== PP_1013 (histidine kinase) in Pseudomonas putida ==

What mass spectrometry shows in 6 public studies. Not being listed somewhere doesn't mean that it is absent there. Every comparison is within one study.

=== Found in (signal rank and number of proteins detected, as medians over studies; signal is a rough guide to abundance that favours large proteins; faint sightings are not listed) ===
- cultured cells: #1400 of 2100 (5 studies, 1300 to 1900)

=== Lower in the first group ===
- CRISPRi PP_0751+PP_2136 vs control strain — Pseudomonas putida KT2440 CRISPRi strains engineered for isoprenol production — 2.9× (n=3)
- acetate vs glucose as sole carbon source — rhamnolipid-producing Pseudomonas putida JAG1 (KT2440 derivative) cells grown in M9 mineral medium — quantified only in Glucose (n=5)